Bos taurus RYR1 (Ryanodine receptor 1) [A0A3Q1N1B8]

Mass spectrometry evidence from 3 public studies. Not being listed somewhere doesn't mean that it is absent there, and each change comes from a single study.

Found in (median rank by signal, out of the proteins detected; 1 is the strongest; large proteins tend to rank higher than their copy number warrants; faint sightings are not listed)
• longissimus thoracis muscle — #65 of 600 (1 study)
• skeletal muscle — #94 of 940 (1 study)
• yogurt (microbial community with Bos taurus) — #85 of 580 (1 study)
• milk — #96 of 400 (1 study)
• sour cream (microbial community with Bos taurus) — #230 of 400 (1 study)